**IKBIP – Inhibitor of nuclear factor kappa-B kinase-interacting protein in Bos taurus**

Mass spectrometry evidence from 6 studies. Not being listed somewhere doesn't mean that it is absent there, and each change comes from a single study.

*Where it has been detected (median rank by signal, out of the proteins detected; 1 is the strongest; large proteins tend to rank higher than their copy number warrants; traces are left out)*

myoblasts | no. 530 of 4800 (1 study)
cumulus cells | no. 590 of 2100 (1 study)
testis | no. 890 of 4400 (1 study)
granulosa cells | no. 880 of 4100 (1 study)
MDBK cells | no. 1200 of 3100 (1 study)
MDBK cells (Bos taurus with Caprine alphaherpesvirus 1) | no. 1200 of 3100 (1 study)
kidney | no. 3700 of 5200 (1 study)